Cytosolic 5'-nucleotidase 1B (Nt5c1b) in Mus musculus

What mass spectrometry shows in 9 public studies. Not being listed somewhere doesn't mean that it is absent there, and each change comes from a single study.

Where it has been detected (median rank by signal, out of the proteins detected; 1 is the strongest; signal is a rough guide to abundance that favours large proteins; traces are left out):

sperm	#520 of 4200 (3 studies, 120 to 1000)
round spermatids	#670 of 5200 (1 study)
testis	#1800 of 5500 (4 studies, 1300 to 2600)

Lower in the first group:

Mov10l1 conditional knockout vs littermate control — testes of adult mice — quantified only in Control (n=5)
NHWD870 (4 mg/kg, 3 weeks) vs untreated — testis of six-week-old male C57 mice — 1.8× (n=3)